## 60S ribosomal protein L34 (LOC100499931), Glycine max

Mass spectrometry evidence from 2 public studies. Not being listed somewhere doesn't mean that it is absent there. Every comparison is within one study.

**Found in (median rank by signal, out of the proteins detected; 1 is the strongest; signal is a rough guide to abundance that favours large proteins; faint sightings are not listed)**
- alternative protein food | no. 540 of 4300 (1 study)
- miso (microbial community with Glycine max) | no. 320 of 1200 (1 study)
- tempeh (microbial community with Glycine max) | no. 570 of 1100 (1 study)